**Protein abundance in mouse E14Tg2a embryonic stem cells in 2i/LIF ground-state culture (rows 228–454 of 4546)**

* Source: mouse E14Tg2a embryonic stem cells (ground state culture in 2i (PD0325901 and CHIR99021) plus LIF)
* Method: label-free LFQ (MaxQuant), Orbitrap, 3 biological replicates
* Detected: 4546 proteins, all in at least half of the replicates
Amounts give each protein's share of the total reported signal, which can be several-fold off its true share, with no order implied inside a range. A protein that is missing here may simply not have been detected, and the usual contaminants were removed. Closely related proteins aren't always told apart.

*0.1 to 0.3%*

| symbol | description |
| --- | --- |
| Kars1 | Lysine--tRNA ligase |
| Tuba1c | Tubulin alpha-1C chain |

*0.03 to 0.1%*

| gene | protein |
| --- | --- |
| Abce1 | ATP-binding cassette sub-family E member 1 |
| Aco2 | Aconitate hydratase, mitochondrial |
| Actn1 | Alpha-actinin-1 |
| Ahnak | AHNAK nucleoprotein |
| Ahsa1 | Activator of 90 kDa heat shock protein ATPase homolog 1 |
| Aldh2 | Aldehyde dehydrogenase, mitochondrial |
| Arf1 | ADP-ribosylation factor 1 |
| Atp1a1 | Sodium/potassium-transporting ATPase subunit alpha-1 |
| Atp5f1c | ATP synthase F(1) complex subunit gamma, mitochondrial |
| Atp5pd | ATP synthase peripheral stalk subunit d, mitochondrial |
| Atp5po | ATP synthase peripheral stalk subunit OSCP, mitochondrial |
| Atp6v1a | V-type proton ATPase catalytic subunit A |
| Bcat1 | Branched-chain-amino-acid aminotransferase, cytosolic |
| Bzw1 | eIF5-mimic protein 2 |
| Cacybp | Calcyclin-binding protein |
| Cap1 | Adenylyl cyclase-associated protein 1 |
| Caprin1 | Caprin-1 |
| Cbr3 | Carbonyl reductase [NADPH] 3 |
| Cdk1 | Cyclin-dependent kinase 1 |
| Cnbp | CCHC-type zinc finger nucleic acid binding protein |
| Copa | Coatomer subunit alpha |
| Cs | Citrate synthase, mitochondrial |
| Csnk2a1 | Casein kinase II subunit alpha |
| Ctnna1 | Catenin alpha-1 |
| Ctnnb1 | Catenin beta-1 |
| Cul4b | Cullin-4B |
| Cycs | Cytochrome c, somatic |
| Ddx1 | ATP-dependent RNA helicase DDX1 |
| Ddx17 | Probable ATP-dependent RNA helicase DDX17 |
| Dhx15 | ATP-dependent RNA helicase DHX15 |
| Dkc1 | H/ACA ribonucleoprotein complex subunit DKC1 |
| Dnajc7 | DnaJ homolog subfamily C member 7 |
| Eef1b | Elongation factor 1-beta |
| Eftud2 | 116 kDa U5 small nuclear ribonucleoprotein component |
| Eif2s1 | Eukaryotic translation initiation factor 2 subunit 1 |
| Eif2s2 | Eukaryotic translation initiation factor 2 subunit 2 |
| Eif2s3x | Eukaryotic translation initiation factor 2 subunit 3, X-linked |
| Eif3b | Eukaryotic translation initiation factor 3 subunit B |
| Eif3c | Eukaryotic translation initiation factor 3 subunit C |
| Eif3e | Eukaryotic translation initiation factor 3 subunit E |
| Eif3f | Eukaryotic translation initiation factor 3 subunit F |
| Eif3l | Eukaryotic translation initiation factor 3 subunit L |
| Eif4a3 | Eukaryotic initiation factor 4A-III |
| Etfa | Electron transfer flavoprotein subunit alpha, mitochondrial |
| Ezr | Ezrin |
| Fbl | rRNA 2'-O-methyltransferase fibrillarin |
| Fdps | Farnesyl pyrophosphate synthase |
| Fh | Fumarate hydratase, mitochondrial |
| Fkbp3 | Peptidyl-prolyl cis-trans isomerase FKBP3 |
| Fus | RNA-binding protein FUS |
| Fxr1 | RNA-binding protein FXR1 |
| Ganab | Neutral alpha-glucosidase AB |
| Gars1 | Glycine--tRNA ligase |
| Glud1 | Glutamate dehydrogenase 1, mitochondrial |
| Gmps | GMP synthase [glutamine-hydrolyzing] |
| Got1 | Aspartate aminotransferase, cytoplasmic |
| Gsr | Glutathione reductase, mitochondrial |
| Gsta4 | Glutathione S-transferase A4 |
| Gstp1 | Glutathione S-transferase P 1 |
| H3-5/H3-3a | Histone H3.3C |
| Hdac1 | Histone deacetylase 1 |
| Heatr1 | HEAT repeat-containing protein 1 |
| Hint1 | Adenosine 5'-monophosphoramidase HINT1 |
| Hnrnpab | Heterogeneous nuclear ribonucleoprotein A/B |
| Hsph1 | Heat shock protein 105 kDa |
| Huwe1 | E3 ubiquitin-protein ligase HUWE1 |
| Hyou1 | Hypoxia up-regulated protein 1 |
| Iars1 | Isoleucine--tRNA ligase, cytoplasmic |
| Idh2 | Isocitrate dehydrogenase [NADP], mitochondrial |
| Igf2bp3 | Insulin-like growth factor 2 mRNA-binding protein 3 |
| Ilf3 | Interleukin enhancer-binding factor 3 |
| Immt | MICOS complex subunit Mic60 |
| Ipo7 | Importin-7 |
| Iqgap1 | Ras GTPase-activating-like protein IQGAP1 |
| Khsrp | Far upstream element-binding protein 2 |
| Kpna2 | Importin subunit alpha-1 |
| L1td1 | LINE-1 type transposase domain-containing protein 1 |
| Lars1 | Leucine--tRNA ligase, cytoplasmic |
| Lig1 | DNA ligase 1 |
| Lima1 | LIM domain and actin-binding protein 1 |
| Lrpprc | Leucine-rich PPR motif-containing protein, mitochondrial |
| Lrrc59 | Leucine-rich repeat-containing protein 59 |
| Macf1 | Microtubule-actin cross-linking factor 1, isoforms 1/2/3/4 |
| Macroh2a1 | Core histone macro-H2A.1 |
| Map4 | Microtubule-associated protein 4 |
| Mapk1 | Mitogen-activated protein kinase 1 |
| Mars1 | Methionine--tRNA ligase, cytoplasmic |
| Mat2a | S-adenosylmethionine synthase isoform type-2 |
| Matr3 | Matrin-3 |
| Mdh1 | Malate dehydrogenase, cytoplasmic |
| Mdn1 | Midasin |
| Myh9 | Myosin-9 |
| Myof | Myoferlin |
| Naca | Nascent polypeptide-associated complex subunit alpha, muscle-specific form |
| Nap1l1 | Nucleosome assembly protein 1-like 1 |
| Nars1 | Asparagine--tRNA ligase, cytoplasmic |
| Nat10 | RNA cytidine acetyltransferase |
| Nedd4 | E3 ubiquitin-protein ligase NEDD4 |
| Nono | Non-POU domain-containing octamer-binding protein |
| Nop2 | 28S rRNA (cytosine-C(5))-methyltransferase |
| Nop56 | Nucleolar protein 56 |
| Nop58 | Nucleolar protein 58 |
| Npepps | Puromycin-sensitive aminopeptidase |
| Nsun2 | RNA cytosine C(5)-methyltransferase NSUN2 |
| Numa1 | Nuclear mitotic apparatus protein 1 |
| Nup85 | Nuclear pore complex protein Nup85 |
| Nup93 | Nuclear pore complex protein Nup93 |
| Ogdh | 2-oxoglutarate dehydrogenase complex component E1 |
| Park7 | Parkinson disease protein 7 homolog |
| Pcbp2 | Poly(rC)-binding protein 2 |
| Pebp1 | Phosphatidylethanolamine-binding protein 1 |
| Pfas | Phosphoribosylformylglycinamidine synthase |
| Pfkp | ATP-dependent 6-phosphofructokinase, platelet type |
| Ppa1 | Inorganic pyrophosphatase |
| Ppib | Peptidyl-prolyl cis-trans isomerase B |
| Ppid | Peptidyl-prolyl cis-trans isomerase D |
| Ppp1cb | Serine/threonine-protein phosphatase PP1-beta catalytic subunit |
| Prdx2 | Peroxiredoxin-2 |
| Prdx6 | Peroxiredoxin-6 |
| Prep | Prolyl endopeptidase |
| Prmt1 | Protein arginine N-methyltransferase 1 |
| Prpf19 | Pre-mRNA-processing factor 19 |
| Psat1 | Phosphoserine aminotransferase |
| Psma1 | Proteasome subunit alpha type-1 |
| Psma5 | Proteasome subunit alpha type-5 |
| Psma6 | Proteasome subunit alpha type-6 |
| Psma7 | Proteasome subunit alpha type-7 |
| Psmb5 | Proteasome subunit beta type-5 |
| Psmc1 | 26S proteasome regulatory subunit 4 |
| Psmc2 | 26S proteasome regulatory subunit 7 |
| Psmc3 | 26S proteasome regulatory subunit 6A |
| Psmc4 | 26S proteasome regulatory subunit 6B |
| Psmc5 | 26S proteasome regulatory subunit 8 |
| Psmc6 | 26S proteasome regulatory subunit 10B |
| Psmd1 | 26S proteasome non-ATPase regulatory subunit 1 |
| Psmd11 | 26S proteasome non-ATPase regulatory subunit 11 |
| Psmd12 | 26S proteasome non-ATPase regulatory subunit 12 |
| Psmd13 | 26S proteasome non-ATPase regulatory subunit 13 |
| Psmd3 | 26S proteasome non-ATPase regulatory subunit 3 |
| Psmd6 | 26S proteasome non-ATPase regulatory subunit 6 |
| Psph | Phosphoserine phosphatase |
| Ptges3 | Prostaglandin E synthase 3 |
| Qars1 | Glutamine--tRNA ligase |
| Rab7a | Ras-related protein Rab-7a |
| Ranbp1 | Ran-specific GTPase-activating protein |
| Ranbp2 | E3 SUMO-protein ligase RanBP2 |
| Rars1 | Arginine--tRNA ligase, cytoplasmic |
| Rbbp4 | Histone-binding protein RBBP4 |
| Rbmxl1 | RNA binding motif protein, X-linked-like-1 |
| Rif1 | Telomere-associated protein RIF1 |
| Rpl17 | Large ribosomal subunit protein uL22 |
| Rpl21 | Large ribosomal subunit protein eL21 |
| Rpl22 | Large ribosomal subunit protein eL22 |
| Rpl24 | Large ribosomal subunit protein eL24 |
| Rpl30 | Large ribosomal subunit protein eL30 |
| Rpl34 | Large ribosomal subunit protein eL34 |
| Rpl35a | Large ribosomal subunit protein eL33 |
| Rpl36 | Large ribosomal subunit protein eL36 |
| Rpl37a | Large ribosomal subunit protein eL43 |
| Rpl38 | Large ribosomal subunit protein eL38 |
| Rplp1 | Large ribosomal subunit protein P1 |
| Rpn1 | Dolichyl-diphosphooligosaccharide--protein glycosyltransferase subunit 1 |
| Rps14 | Small ribosomal subunit protein uS11 |
| Rps15a | Small ribosomal subunit protein uS8 |
| Rps17 | Small ribosomal subunit protein eS17 |
| Rps20 | Small ribosomal subunit protein uS10 |
| Rps23 | Small ribosomal subunit protein uS12 |
| Rps25 | Small ribosomal subunit protein eS25 |
| Rps26 | Small ribosomal subunit protein eS26 |
| Rps27 | Small ribosomal subunit protein eS27 |
| Rrm1 | Ribonucleoside-diphosphate reductase large subunit |
| Rsl1d1 | Ribosomal L1 domain-containing protein 1 |
| Rtcb | RNA-splicing ligase RtcB homolog |
| Rtn4 | Reticulon-4 |
| Ruvbl1 | RuvB-like 1 |
| Ruvbl2 | RuvB-like 2 |
| Sae1 | SUMO-activating enzyme subunit 1 |
| Sdha | Succinate dehydrogenase [ubiquinone] flavoprotein subunit, mitochondrial |
| Sf3a1 | Splicing factor 3A subunit 1 |
| Sf3b1 | Splicing factor 3B subunit 1 |
| Sf3b2 | Splicing factor 3B subunit 2 |
| Sf3b3 | Splicing factor 3B subunit 3 |
| Shmt1 | Serine hydroxymethyltransferase, cytosolic |
| Shmt2 | Serine hydroxymethyltransferase, mitochondrial |
| Slc25a13 | Electrogenic aspartate/glutamate antiporter SLC25A13, mitochondrial |
| Slc25a3 | Solute carrier family 25 member 3 |
| Slc2a3 | Solute carrier family 2, facilitated glucose transporter member 3 |
| Smarca5 | SWI/SNF-related matrix-associated actin-dependent regulator of chromatin subfamily A member 5 |
| Smarcc1 | SWI/SNF complex subunit SMARCC1 |
| Snrnp70 | U1 small nuclear ribonucleoprotein 70 kDa |
| Snrpd2 | Small nuclear ribonucleoprotein Sm D2 |
| Srm | Spermidine synthase |
| Srrm2 | Serine/arginine repetitive matrix protein 2 |
| Srsf1 | Serine/arginine-rich splicing factor 1 |
| Srsf2 | Serine/arginine-rich splicing factor 2 |
| Srsf7 | Serine/arginine-rich splicing factor 7 |
| Ssb | Lupus La protein homolog |
| Ssrp1 | FACT complex subunit SSRP1 |
| St13 | Hsc70-interacting protein |
| Strap | Serine-threonine kinase receptor-associated protein |
| Supt16h | FACT complex subunit SPT16 |
| Syncrip | Heterogeneous nuclear ribonucleoprotein Q |
| Tardbp | TAR DNA-binding protein 43 |
| Tars1 | Threonine--tRNA ligase 1, cytoplasmic |
| Tfrc | Transferrin receptor protein 1 |
| Tln1 | Talin-1 |
| Tnpo1 | Transportin-1 |
| Tpt1 | Translationally-controlled tumor protein |
| Trap1 | Heat shock protein 75 kDa, mitochondrial |
| Tubb2b | Tubulin beta-2B chain |
| Tufm | Elongation factor Tu, mitochondrial |
| Txn | Thioredoxin |
| Txnrd1 | Thioredoxin reductase 1, cytoplasmic |
| Uba2 | SUMO-activating enzyme subunit 2 |
| Ubtf | Nucleolar transcription factor 1 |
| Upf1 | Regulator of nonsense transcripts 1 |
| Uqcrc1 | Cytochrome b-c1 complex subunit 1, mitochondrial |
| Uqcrc2 | Cytochrome b-c1 complex subunit 2, mitochondrial |
| Usp5 | Ubiquitin carboxyl-terminal hydrolase 5 |
| Usp7 | Ubiquitin carboxyl-terminal hydrolase 7 |
| Usp9x | Ubiquitin carboxyl-terminal hydrolase 9X |
| Vars1 | Valine--tRNA ligase |
| Vdac2 | Non-selective voltage-gated ion channel VDAC2 |
| Ybx1 | Y-box-binding protein 1 |
| Ywhaq | 14-3-3 protein theta |